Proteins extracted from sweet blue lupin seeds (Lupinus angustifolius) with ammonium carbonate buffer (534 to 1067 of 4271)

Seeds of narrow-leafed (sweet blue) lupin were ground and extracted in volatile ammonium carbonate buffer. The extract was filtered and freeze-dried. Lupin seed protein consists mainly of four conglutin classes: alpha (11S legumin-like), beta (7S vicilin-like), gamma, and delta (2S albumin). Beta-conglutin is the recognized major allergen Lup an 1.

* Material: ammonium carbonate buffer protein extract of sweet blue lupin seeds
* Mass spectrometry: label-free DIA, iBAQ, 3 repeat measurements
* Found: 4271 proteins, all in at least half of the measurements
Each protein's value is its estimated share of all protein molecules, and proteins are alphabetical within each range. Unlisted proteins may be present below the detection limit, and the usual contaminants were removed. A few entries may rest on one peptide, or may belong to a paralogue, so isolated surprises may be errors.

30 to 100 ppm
Probable quinone oxidoreductase (A0A1J7FMR9); Small ribosomal subunit protein uS7 domain-containing protein (A0A1J7FNE5); AAA+ ATPase domain-containing protein (A0A1J7GHI0); 26S proteasome regulatory subunit 6B homolog (A0A1J7GPE4); RuvB-like helicase (A0A1J7H4T2); Histone H2A/H2B/H3 domain-containing protein (A0A1J7H936); protein-synthesizing GTPase (A0A1J7HEB4); 40S ribosomal protein S28 (A0A1J7HEY2); t-SNARE coiled-coil homology domain-containing protein (A0A1J7HIB6); DM2 domain-containing protein (A0A1J7HJX3); PdxS/SNZ N-terminal domain-containing protein (A0A1J7HN27); UBC core domain-containing protein (A0A1J7HP53); Enoyl reductase (ER) domain-containing protein (A0A1J7HQQ9); Elongation factor Tu (A0A1J7HRI2); N-acetyltransferase domain-containing protein (A0A1J7HWK2); 40S ribosomal protein S29 (A0A1J7HWT7); NAC-A/B domain-containing protein (A0A1J7I9S2); NAC-A/B domain-containing protein (A0A1J7IK21); Large ribosomal subunit protein uL6 alpha-beta domain-containing protein (A0A1J7INA9); Protein groES (A0A394DB32); Small nuclear ribonucleoprotein Sm D3 (A0A4P1QWV0); Uncharacterized protein (A0A4P1R1V0).
40S ribosomal protein S8 (A0A4P1R477); Small ribosomal subunit protein uS17c (A0A4P1RQ31); Tubulin alpha chain (A0A4P1RTT3); ADP-ribosylation factor 1 (A0A4P1RUL8); ATP synthase subunit delta', mitochondrial (A0A4P1RV60); Elongation factor Ts, mitochondrial (EFTS); Glutamine synthetase nodule isozyme (P14636); Aspartate aminotransferase P2, mitochondrial (P26563); ATP-dependent 6-phosphofructokinase (PFK); Pyrophosphate--fructose 6-phosphate 1-phosphotransferase subunit alpha (PFP-ALPHA); Small ribosomal subunit protein uS15c (rps15); 5-methyltetrahydropteroyltriglutamate--homocysteine S-methyltransferase (TanjilG_00010); lactoylglutathione lyase (TanjilG_00043); Small ribosomal subunit protein uS14c (TanjilG_00185); Small ribosomal subunit protein uS4c (TanjilG_00214); Fe2OG dioxygenase domain-containing protein (TanjilG_00387); Large ribosomal subunit protein uL6 alpha-beta domain-containing protein (TanjilG_00486); EF-hand domain-containing protein (TanjilG_00895); STI1 domain-containing protein (TanjilG_00896); Acetylornithine deacetylase (TanjilG_00955); Malate dehydrogenase (TanjilG_00958); KOW domain-containing protein (TanjilG_00979).
Adenosylhomocysteinase (TanjilG_01213); C2H2-type domain-containing protein (TanjilG_01230); Protein kinase domain-containing protein (TanjilG_01287); beta-ketoacyl-[acyl-carrier-protein] synthase III (TanjilG_01303); Eukaryotic translation initiation factor 2 subunit beta (TanjilG_01460); Ornithine aminotransferase (TanjilG_01469); Dirigent protein (TanjilG_01755); Ribosomal protein L5 C-terminal domain-containing protein (TanjilG_01788); Aldose 1-epimerase (TanjilG_02125); ATP phosphoribosyltransferase (TanjilG_02163); NAD(P)-binding domain-containing protein (TanjilG_02194); Pathogen-related protein (TanjilG_02220); Deoxyhypusine hydroxylase (TanjilG_02333); X8 domain-containing protein (TanjilG_02404); Inhibitor I9 domain-containing protein (TanjilG_02554); Uncharacterized protein (TanjilG_02575); glutamate--tRNA ligase (TanjilG_02692); Dirigent protein (TanjilG_02755); Uncharacterized protein (TanjilG_02777); 14-3-3 domain-containing protein (TanjilG_02811); Strictosidine synthase conserved region domain-containing protein (TanjilG_03126); Uncharacterized protein (TanjilG_03185).
Nucleoplasmin-like domain-containing protein (TanjilG_03195); UDP-glucuronate decarboxylase (TanjilG_03198); Protein disulfide-isomerase (TanjilG_03242); 20 kDa chaperonin, chloroplastic (TanjilG_03478); Nucleosome assembly protein (TanjilG_03510); Succinate--CoA ligase (TanjilG_03539); Coatomer subunit alpha (TanjilG_03563); Probable glucan 1,3-alpha-glucosidase (TanjilG_03594); Uncharacterized protein (TanjilG_03607); Uncharacterized protein (TanjilG_03631); Probable bifunctional methylthioribulose-1-phosphate dehydratase/enolase-phosphatase E1 (TanjilG_03665); Uncharacterized protein (TanjilG_03666); Translocon Sec61/SecY plug domain-containing protein (TanjilG_03686); Cell division cycle protein 48 homolog (TanjilG_04094); Pyruvate kinase (TanjilG_04108); 2-hydroxyacyl-CoA lyase (TanjilG_04112); Proteasome subunit alpha type (TanjilG_04163); Uncharacterized protein (TanjilG_04167); asparagine--tRNA ligase (TanjilG_04270); Glutaredoxin domain-containing protein (TanjilG_04371); Uncharacterized protein (TanjilG_04395); Ribosomal eL28/Mak16 domain-containing protein (TanjilG_04429).
fructokinase (TanjilG_04461); Aldehyde dehydrogenase 1 (TanjilG_04530); Uncharacterized protein (TanjilG_04571); DUF7733 domain-containing protein (TanjilG_04686); UspA domain-containing protein (TanjilG_04797); inorganic diphosphatase (TanjilG_04827); LysM domain-containing protein (TanjilG_04831); UDP-glucose 4-epimerase (TanjilG_04861); Auxin-induced protein (TanjilG_04950); Glycosyltransferase (TanjilG_05040); Small ribosomal subunit protein uS2 (TanjilG_05081); Ketose-bisphosphate aldolase class-II family protein (TanjilG_05134); glucose-6-phosphate dehydrogenase (NADP(+)) (TanjilG_05209); proline--tRNA ligase (TanjilG_05334); galactinol--sucrose galactosyltransferase (TanjilG_05347); Glyceraldehyde-3-phosphate dehydrogenase (TanjilG_05398); EIPR1-like beta-propeller domain-containing protein (TanjilG_05414); Thioredoxin domain-containing protein (TanjilG_05560); aldehyde dehydrogenase (NAD(+)) (TanjilG_05608); Eukaryotic translation initiation factor 3 subunit G (TanjilG_05618); Purple acid phosphatase (TanjilG_05620); Uncharacterized protein (TanjilG_05627).
Uncharacterized protein (TanjilG_05648); Importin N-terminal domain-containing protein (TanjilG_05695); PLAT domain-containing protein (TanjilG_05765); PCI domain-containing protein (TanjilG_05803); Dehydrin (TanjilG_05870); Gfo/Idh/MocA-like oxidoreductase N-terminal domain-containing protein (TanjilG_05936); Lipoxygenase (TanjilG_05965); Beta-galactosidase (TanjilG_05972); EF-hand domain-containing protein (TanjilG_06044); NAC-A/B domain-containing protein (TanjilG_06093); Large ribosomal subunit protein uL4 C-terminal domain-containing protein (TanjilG_06236); UBX domain-containing protein (TanjilG_06338); argininosuccinate synthase (TanjilG_06450); Uncharacterized protein (TanjilG_06462); aconitate hydratase (TanjilG_06512); LanC-like protein (TanjilG_06539); Single-stranded DNA binding protein Ssb-like OB fold domain-containing protein (TanjilG_06556); EF-hand domain-containing protein (TanjilG_06651); Glycosyltransferase (TanjilG_06760); Lactoylglutathione lyase (TanjilG_06805); GH18 domain-containing protein (TanjilG_06960); Bifunctional inhibitor/plant lipid transfer protein/seed storage helical domain-containing protein (TanjilG_06994).
Water stress and hypersensitive response domain-containing protein (TanjilG_07035); Uncharacterized protein (TanjilG_07064); 60S acidic ribosomal protein P1 (TanjilG_07182); MPN domain-containing protein (TanjilG_07312); Eukaryotic translation initiation factor 3 subunit F (TanjilG_07313); Cytochrome b5 heme-binding domain-containing protein (TanjilG_07343); DUF538 domain-containing protein (TanjilG_07465); Glycosyltransferase (TanjilG_07521); Nucleoside diphosphate kinase (TanjilG_07551); Histidine kinase/HSP90-like ATPase domain-containing protein (TanjilG_07569); superoxide dismutase (TanjilG_07632); Proteasome subunit beta (TanjilG_08094); transketolase (TanjilG_08106); 50S ribosomal protein L31 (TanjilG_08192); Uncharacterized protein (TanjilG_08217); C2HC zinc finger plants domain-containing protein (TanjilG_08218); Uncharacterized protein (TanjilG_08332); DSBA-like thioredoxin domain-containing protein (TanjilG_08379); non-reducing end alpha-L-arabinofuranosidase (TanjilG_08398); Uncharacterized protein (TanjilG_08577); Pyruvate kinase (TanjilG_08678); Cytochrome b5 heme-binding domain-containing protein (TanjilG_08720).
Probable 6-phosphogluconolactonase (TanjilG_08723); 26S proteasome non-ATPase regulatory subunit 1 homolog (TanjilG_08798); Uncharacterized protein (TanjilG_08861); Uncharacterized protein (TanjilG_08872); Heat shock 70 kDa protein, mitochondrial (TanjilG_08926); Enoyl reductase (ER) domain-containing protein (TanjilG_09053); KH type-2 domain-containing protein (TanjilG_09066); Signal recognition particle subunit SRP72 (TanjilG_09103); 3-oxoacyl-[acyl-carrier-protein] synthase I, chloroplastic (TanjilG_09173); Acyl carrier protein (TanjilG_09301); Thioredoxin domain-containing protein (TanjilG_09368); Uncharacterized protein (TanjilG_09378); Sm protein F (TanjilG_09444); Small nuclear ribonucleoprotein E (TanjilG_09467); tRNA-binding domain-containing protein (TanjilG_09564); Uncharacterized protein (TanjilG_09615); 3'(2'),5'-bisphosphate nucleotidase (TanjilG_09635); L-ascorbate oxidase (TanjilG_09724); Endoplasmin homolog (TanjilG_09736); Co-chaperone protein p23-1 (TanjilG_09933); Adenosine kinase (TanjilG_09956); Translin (TanjilG_09959).
aspartate-semialdehyde dehydrogenase (TanjilG_10076); NAD-dependent epimerase/dehydratase domain-containing protein (TanjilG_10122); Prefoldin subunit 4 (TanjilG_10126); EF-hand domain-containing protein (TanjilG_10136); W2 domain-containing protein (TanjilG_10164); Hyaluronan/mRNA-binding protein domain-containing protein (TanjilG_10178); 5-methyltetrahydropteroyltriglutamate--homocysteine S-methyltransferase (TanjilG_10301); Glycosyl hydrolase family 38 C-terminal domain-containing protein (TanjilG_10306); J domain-containing protein (TanjilG_10344); SMP domain-containing protein (TanjilG_10514); 60S ribosomal protein L21 (TanjilG_10562); Alpha-galactosidase (TanjilG_10734); Tr-type G domain-containing protein (TanjilG_10809); Uncharacterized protein (TanjilG_11016); Uncharacterized protein (TanjilG_11228); ABC transporter domain-containing protein (TanjilG_11265); tyrosine--tRNA ligase (TanjilG_11514); transketolase (TanjilG_11531); Protein-L-isoaspartate O-methyltransferase (TanjilG_11584); FAS1 domain-containing protein (TanjilG_11634); Ketol-acid reductoisomerase (TanjilG_11671); Uncharacterized protein (TanjilG_11673).
Uridine 5'-monophosphate synthase (TanjilG_11798); Oligosaccharyltransferase complex subunit (TanjilG_11877); Proliferating cell nuclear antigen (TanjilG_11909); NAC-A/B domain-containing protein (TanjilG_11995); NADP-dependent oxidoreductase domain-containing protein (TanjilG_12063); Proteasome subunit beta (TanjilG_12092); UTP-monosaccharide-1-phosphate uridylyltransferase (TanjilG_12101); pyruvate decarboxylase (TanjilG_12161); Probable 6-phosphogluconolactonase (TanjilG_12271); Nucleoside phosphorylase domain-containing protein (TanjilG_12292); DUF3456 domain-containing protein (TanjilG_12312); MHD domain-containing protein (TanjilG_12372); Glucose-1-phosphate adenylyltransferase (TanjilG_12376); PRISE-like Rossmann-fold domain-containing protein (TanjilG_12418); PCI domain-containing protein (TanjilG_12540); Uncharacterized protein (TanjilG_12541); Eukaryotic translation initiation factor 3 subunit L (TanjilG_12553); Oleosin (TanjilG_12573); Xylulose kinase (TanjilG_12582); SHSP domain-containing protein (TanjilG_12797); Ferritin (TanjilG_12800); Proteasome subunit alpha type (TanjilG_12803).
14-3-3 domain-containing protein (TanjilG_12879); Heat shock 70 kDa protein, mitochondrial (TanjilG_13031); Uncharacterized protein (TanjilG_13320); CYTH domain-containing protein (TanjilG_13355); Nucleosome assembly protein (TanjilG_13474); SEC7 domain-containing protein (TanjilG_13532); Ribulose-phosphate 3-epimerase (TanjilG_13615); Elongation factor 1-alpha (TanjilG_13646); ABC transporter domain-containing protein (TanjilG_13662); Ubiquitin carboxyl-terminal hydrolase (TanjilG_13667); NAD-dependent epimerase/dehydratase domain-containing protein (TanjilG_13701); 26S proteasome regulatory subunit RPN7 (TanjilG_13728); RNA helicase (TanjilG_13835); Endoplasmic reticulum vesicle transporter C-terminal domain-containing protein (TanjilG_13853); alanine transaminase (TanjilG_13931); (1->3)-beta-glucan endohydrolase (TanjilG_13981); 4-hydroxy-4-methyl-2-oxoglutarate aldolase (TanjilG_14053); Thioredoxin domain-containing protein (TanjilG_14095); Enoyl reductase (ER) domain-containing protein (TanjilG_14166); rRNA 2'-O-methyltransferase fibrillarin (TanjilG_14222); peptidylprolyl isomerase (TanjilG_14233); Coatomer subunit delta (TanjilG_14331).
Coatomer subunit epsilon (TanjilG_14374); UspA domain-containing protein (TanjilG_14461); Short-chain dehydrogenase/reductase (TanjilG_14603); Bifunctional inhibitor/plant lipid transfer protein/seed storage helical domain-containing protein (TanjilG_14746); galactinol--sucrose galactosyltransferase (TanjilG_14771); DUF538 family protein (TanjilG_14821); 14-3-3 domain-containing protein (TanjilG_14935); Oxalate--CoA ligase (TanjilG_14989); alpha-D-xyloside xylohydrolase (TanjilG_15155); phosphoenolpyruvate carboxylase (TanjilG_15178); Homogentisate 1,2-dioxygenase (TanjilG_15194); Glutathione peroxidase (TanjilG_15331); DUF538 domain-containing protein (TanjilG_15422); SMP domain-containing protein (TanjilG_15657); Clp R domain-containing protein (TanjilG_15709); Ubiquitin receptor RAD23 (TanjilG_15859); Phosphatase PP2A regulatory subunit A/Splicing factor 3B subunit 1-like HEAT repeat domain-containing protein (TanjilG_15860); Uncharacterized protein (TanjilG_15877); Single-stranded DNA binding protein Ssb-like OB fold domain-containing protein (TanjilG_15937); oligopeptidase A (TanjilG_16010); T-complex protein 1 subunit gamma (TanjilG_16125); Carbohydrate kinase PfkB domain-containing protein (TanjilG_16153).
Clathrin heavy chain (TanjilG_16185); S1 motif domain-containing protein (TanjilG_16194); Hyaluronan/mRNA-binding protein domain-containing protein (TanjilG_16236); Nucleoplasmin-like domain-containing protein (TanjilG_16267); DNA/RNA-binding protein Alba-like domain-containing protein (TanjilG_16300); SHSP domain-containing protein (TanjilG_16370); 60S ribosomal protein L7a (TanjilG_16422); Uncharacterized protein (TanjilG_16493); 4-hydroxy-4-methyl-2-oxoglutarate aldolase (TanjilG_16570); protein-disulfide reductase (TanjilG_16579); glutathione transferase (TanjilG_16588); 60S ribosomal protein L32-1 (TanjilG_16628); Glycosyltransferase (TanjilG_16648); Glutaredoxin domain-containing protein (TanjilG_16711); RNA helicase (TanjilG_16805); RuBisCO large subunit-binding protein subunit alpha (TanjilG_17127); Proteasome subunit beta (TanjilG_17152); Histone H2A (TanjilG_17187); UDP-glucuronic acid decarboxylase 1 (TanjilG_17189); Oxysterol-binding protein (TanjilG_17204); Dolichyl-diphosphooligosaccharide--protein glycosyltransferase 48 kDa subunit (TanjilG_17284); Ras-related protein Rab7 (TanjilG_17291).
RRM domain-containing protein (TanjilG_17398); Translocon-associated protein subunit alpha (TanjilG_17409); 60S ribosomal protein L7a (TanjilG_17569); Uncharacterized protein (TanjilG_17709); Hyaluronan/mRNA-binding protein domain-containing protein (TanjilG_17712); Ferredoxin (TanjilG_17759); T-complex protein 1 subunit alpha (TanjilG_17771); SH3 domain-containing protein (TanjilG_17779); Inositol-1-monophosphatase (TanjilG_17838); ADF-H domain-containing protein (TanjilG_17888); VHS domain-containing protein (TanjilG_17965); Uncharacterized protein (TanjilG_17981); Cytochrome b5 heme-binding domain-containing protein (TanjilG_18082); Ribosomal eL28/Mak16 domain-containing protein (TanjilG_18136); N-acetyltransferase domain-containing protein (TanjilG_18180); Ubiquitin-like domain-containing protein (TanjilG_18208); Leucine aminopeptidase (TanjilG_18226); Expansin (TanjilG_18445); Clp R domain-containing protein (TanjilG_18466); H15 domain-containing protein (TanjilG_18633); Large ribosomal subunit protein uL4 C-terminal domain-containing protein (TanjilG_18714); Enoyl reductase (ER) domain-containing protein (TanjilG_18742).
40S ribosomal protein S4 (TanjilG_18920); Uncharacterized protein (TanjilG_18925); T-complex protein 1 subunit eta (TanjilG_18970); RRM domain-containing protein (TanjilG_18980); Water stress and hypersensitive response domain-containing protein (TanjilG_18994); 4-hydroxyphenylpyruvate dioxygenase (TanjilG_19021); Citrate synthase (TanjilG_19045); Glucose-1-phosphate adenylyltransferase (TanjilG_19137); coproporphyrinogen oxidase (TanjilG_19169); Urease accessory protein G (TanjilG_19194); 3-oxoacyl-[acyl-carrier-protein] synthase I, chloroplastic (TanjilG_19199); Thioredoxin domain-containing protein (TanjilG_19221); Polyadenylate-binding protein (TanjilG_19307); Plant basic secretory protein (BSP) family protein (TanjilG_19517); CSN8/PSMD8/EIF3K domain-containing protein (TanjilG_19596); 14-3-3 domain-containing protein (TanjilG_19675); glucose-6-phosphate 1-epimerase (TanjilG_19741); Lysine--tRNA ligase (TanjilG_19748); 40S ribosomal protein S28 (TanjilG_19822); Basic blue protein (TanjilG_19916); J domain-containing protein (TanjilG_19953); PCI domain-containing protein (TanjilG_20024).
Vacuolar protein sorting-associated protein 29 (TanjilG_20184); Citrate synthase (TanjilG_20207); Uncharacterized protein (TanjilG_20303); RNA helicase (TanjilG_20334); Signal recognition particle 54 kDa protein (TanjilG_20344); Glycosyltransferase (TanjilG_20461); RRM domain-containing protein (TanjilG_20491); Uncharacterized protein (TanjilG_20506); Legumain prodomain domain-containing protein (TanjilG_20543); Uncharacterized protein (TanjilG_20588); ESCRT-II complex subunit VPS25 (TanjilG_20631); Plastid lipid-associated protein/fibrillin conserved domain-containing protein (TanjilG_20647); Single-stranded DNA binding protein Ssb-like OB fold domain-containing protein (TanjilG_20740); Peptide-methionine (R)-S-oxide reductase (TanjilG_20813); Heat shock 70 kDa protein 17 (TanjilG_20868); Chaperone DnaJ C-terminal domain-containing protein (TanjilG_20943); peptidylprolyl isomerase (TanjilG_21010); Cystatin domain-containing protein (TanjilG_21012); Probable voltage-gated potassium channel subunit beta (TanjilG_21015); acetyl-CoA C-acyltransferase (TanjilG_21016); Profilin (TanjilG_21032); Small ribosomal subunit protein uS7 domain-containing protein (TanjilG_21263).
UTP--glucose-1-phosphate uridylyltransferase (TanjilG_21274); GST N-terminal domain-containing protein (TanjilG_21306); Sedoheptulose-1,7-bisphosphatase, chloroplastic (TanjilG_21346); RanBD1 domain-containing protein (TanjilG_21366); Small ribosomal subunit protein uS10 domain-containing protein (TanjilG_21377); Lysine--tRNA ligase (TanjilG_21381); E1 ubiquitin-activating enzyme (TanjilG_21454); serine--tRNA ligase (TanjilG_21504); Uncharacterized protein (TanjilG_21591); Uncharacterized protein (TanjilG_21617); Prefoldin subunit 6 (TanjilG_21927); Uncharacterized protein (TanjilG_21951); EF-hand domain-containing protein (TanjilG_21963); Uncharacterized protein (TanjilG_21995); Glutamate--cysteine ligase (TanjilG_22105); Pentatricopeptide repeat-containing protein (TanjilG_22154); Nucleotide-diphospho-sugar transferase domain-containing protein (TanjilG_22178); Heat shock 70 kDa protein 8 (TanjilG_22195); Mitochondrial outer membrane protein porin 2-like (TanjilG_22227); Co-chaperone protein p23 (TanjilG_22535); GDSL esterase/lipase (TanjilG_22576); soluble epoxide hydrolase (TanjilG_22599).
Cupin type-1 domain-containing protein (TanjilG_22800); 26S proteasome non-ATPase regulatory subunit 4 homolog (TanjilG_22853); Aconitate hydratase (TanjilG_22866); Beta-adaptin-like protein (TanjilG_22932); VOC domain-containing protein (TanjilG_22970); Cysteine synthase (TanjilG_22972); Uncharacterized protein (TanjilG_22997); UDP-glucose 6-dehydrogenase (TanjilG_23066); GST C-terminal domain-containing protein (TanjilG_23097); Pectinesterase (TanjilG_23155); Ketol-acid reductoisomerase (TanjilG_23177); Acyl carrier protein (TanjilG_23208); MPN domain-containing protein (TanjilG_23231); Uncharacterized protein (TanjilG_23281); TMEM205-like domain-containing protein (TanjilG_23319); Uncharacterized protein (TanjilG_23431); Coatomer subunit gamma (TanjilG_23479); Calreticulin (TanjilG_23495); UDP-glucuronate decarboxylase (TanjilG_23551); Secoisolariciresinol dehydrogenase-like (TanjilG_23669); Uncharacterized protein (TanjilG_23683); Ribosomal protein S7 (TanjilG_23823).
pyridoxal kinase (TanjilG_23859); RING-type domain-containing protein (TanjilG_23921); PdxS/SNZ N-terminal domain-containing protein (TanjilG_23992); Fe2OG dioxygenase domain-containing protein (TanjilG_24031); CCT-beta (TanjilG_24329); Nicotinate phosphoribosyltransferase (TanjilG_24332); Uncharacterized protein (TanjilG_24423); Histone H2A (TanjilG_24577); glycerate dehydrogenase (TanjilG_24664); E3 ubiquitin ligase BIG BROTHER-related (TanjilG_24685); Prefoldin subunit 5 (TanjilG_24691); D-3-phosphoglycerate dehydrogenase (TanjilG_24816); Hyaluronan/mRNA-binding protein domain-containing protein (TanjilG_24882); Uncharacterized protein (TanjilG_24896); EF-hand domain-containing protein (TanjilG_24966); RanBD1 domain-containing protein (TanjilG_25064); DUF7894 domain-containing protein (TanjilG_25077); AMP-dependent synthetase/ligase domain-containing protein (TanjilG_25095); Fructose-bisphosphate aldolase (TanjilG_25115); transketolase (TanjilG_25205); aspartate carbamoyltransferase (TanjilG_25385); Co-chaperone protein p23 (TanjilG_25403).
RmlD-like substrate binding domain-containing protein (TanjilG_25432); Glycoside hydrolase family 31 N-terminal domain-containing protein (TanjilG_25472); oligopeptidase A (TanjilG_25529); Enoyl reductase (ER) domain-containing protein (TanjilG_25534); Single-stranded DNA binding protein Ssb-like OB fold domain-containing protein (TanjilG_25578); spermidine synthase (TanjilG_25580); glutathione transferase (TanjilG_25612); NADP-dependent oxidoreductase domain-containing protein (TanjilG_25637); Glycosyltransferase (TanjilG_25703); NmrA-like domain-containing protein (TanjilG_25761); Eukaryotic translation initiation factor 3 subunit K (TanjilG_26025); DUF985 domain-containing protein (TanjilG_26051); Nucleoid-associated protein (TanjilG_26183); Uncharacterized protein (TanjilG_26342); Translationally-controlled tumor protein homolog (TanjilG_26356); Cullin-1 (TanjilG_26367); Tropinone reductase-like 3 (TanjilG_26416); 2-C-methyl-D-erythritol 4-phosphate cytidylyltransferase, chloroplastic (TanjilG_26438); Uncharacterized protein (TanjilG_26587); Eukaryotic translation initiation factor 3 subunit D (TanjilG_26591); DUF3700 domain-containing protein (TanjilG_26603); Eukaryotic translation initiation factor 3 subunit C (TanjilG_26787).
DUF3700 domain-containing protein (TanjilG_26892); inorganic diphosphatase (TanjilG_26973); ATP citrate synthase (TanjilG_27041); Obg-like ATPase 1 (TanjilG_27097); MO25-like protein (TanjilG_27171); Peptidase A1 domain-containing protein (TanjilG_27205); ornithine carbamoyltransferase (TanjilG_27328); Acylphosphatase (TanjilG_27330); Uncharacterized protein (TanjilG_27404); Signal recognition particle subunit SRP68 (TanjilG_27485); RRM domain-containing protein (TanjilG_27544); aminobutyraldehyde dehydrogenase (TanjilG_27599); Malate dehydrogenase (TanjilG_27834); Eukaryotic translation initiation factor 3 subunit B (TanjilG_27885); Alpha/beta hydrolase fold-3 domain-containing protein (TanjilG_27928); Protein groES (TanjilG_27968); 40S ribosomal protein S17 (TanjilG_27969); Calcyclin-binding protein (TanjilG_27972); GRAM domain-containing protein (TanjilG_28167); Proteasome subunit alpha type (TanjilG_28234); Peptidyl-prolyl cis-trans isomerase (TanjilG_28244); Serine protease EDA2 (TanjilG_28249).
histone deacetylase (TanjilG_28266); Oleosin (TanjilG_28494); S-formylglutathione hydrolase (TanjilG_28557); Probable quinone oxidoreductase (TanjilG_28628); Glycosyltransferase (TanjilG_28650); N-acyl-aliphatic-L-amino acid amidohydrolase (TanjilG_28833); Glutaredoxin (TanjilG_28859); Eukaryotic translation initiation factor 3 subunit E (TanjilG_28935); Fumarylacetoacetase-like C-terminal domain-containing protein (TanjilG_29111); Galactokinase (TanjilG_29148); Dihydrolipoyl dehydrogenase (TanjilG_29159); Sucrose synthase (TanjilG_29195); Endoplasmic reticulum transmembrane protein (TanjilG_29223); non-specific serine/threonine protein kinase (TanjilG_29326); Glyceraldehyde-3-phosphate dehydrogenase (TanjilG_29336); ADP/ATP translocase (TanjilG_29378); fructokinase (TanjilG_29447); mannose-1-phosphate guanylyltransferase (TanjilG_29473); Ubiquitin thioesterase OTU (TanjilG_29648); aspartate--tRNA ligase (TanjilG_29651); glycerophosphodiester phosphodiesterase (TanjilG_29675); Fe2OG dioxygenase domain-containing protein (TanjilG_29782).
Glutathione S-transferase (TanjilG_29795); malate dehydrogenase (TanjilG_29833); Ig-like domain-containing protein (TanjilG_30100); C2H2-type domain-containing protein (TanjilG_30172); RRM domain-containing protein (TanjilG_30237); Uncharacterized protein (TanjilG_30244); Large ribosomal subunit protein uL18 C-terminal eukaryotes domain-containing protein (TanjilG_30516); Serpin domain-containing protein (TanjilG_30571); MEMO1 family protein (TanjilG_30711); PH domain-containing protein (TanjilG_30866); Glutaredoxin-dependent peroxiredoxin (TanjilG_30890); Uncharacterized protein (TanjilG_30984); Succinate--CoA ligase (TanjilG_30992); SMP domain-containing protein (TanjilG_31189); V-type proton ATPase subunit G (TanjilG_31205); BolA-like protein (TanjilG_31300); HVA22-like protein (TanjilG_31421); MI domain-containing protein (TanjilG_31444); Bet v I/Major latex protein domain-containing protein (TanjilG_31530); Glutathione peroxidase (TanjilG_31567); Ribosomal eL28/Mak16 domain-containing protein (TanjilG_31612); Uncharacterized protein (TanjilG_31636).
isopentenyl-diphosphate Delta-isomerase (TanjilG_31668); NAD-dependent epimerase/dehydratase domain-containing protein (TanjilG_31783); Uncharacterized protein (TanjilG_31855); Large ribosomal subunit protein uL6 N-terminal domain-containing protein (TanjilG_31931); Superoxide dismutase (TanjilG_31946); Uncharacterized protein (TanjilG_32050); AAA+ ATPase domain-containing protein (TanjilG_32091); Plastid lipid-associated protein/fibrillin conserved domain-containing protein (TanjilG_32137); Uncharacterized protein (TanjilG_32157); Clathrin heavy chain (TanjilG_32169); L-lactate dehydrogenase (TanjilG_32219); Prefoldin subunit 1 (TanjilG_32360); T-complex protein 1 subunit zeta (TanjilG_32429); Eukaryotic translation initiation factor 3 subunit M (TanjilG_32454); Alpha-1,4 glucan phosphorylase (TanjilG_32470); Cytochrome c oxidase subunit (TanjilG_32484); J domain-containing protein (TanjilG_32503); Uncharacterized protein (TanjilG_32517); Probable voltage-gated potassium channel subunit beta (TanjilG_32661); Sm domain-containing protein (TanjilG_32685); 3-hydroxyisobutyryl-CoA hydrolase (TanjilG_32779); phosphoglucomutase (alpha-D-glucose-1,6-bisphosphate-dependent) (TanjilG_32810).
NAD(P)H dehydrogenase (quinone) (TanjilG_32874); RRM domain-containing protein (TanjilG_33028).

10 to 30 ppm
Protein farnesyltransferase/geranylgeranyltransferase type-1 subunit alpha (TanjilG_04468); Histidine--tRNA ligase, cytoplasmic (TanjilG_10089); NAD(P)-binding domain-containing protein (TanjilG_12467); Serine hydroxymethyltransferase (TanjilG_12849).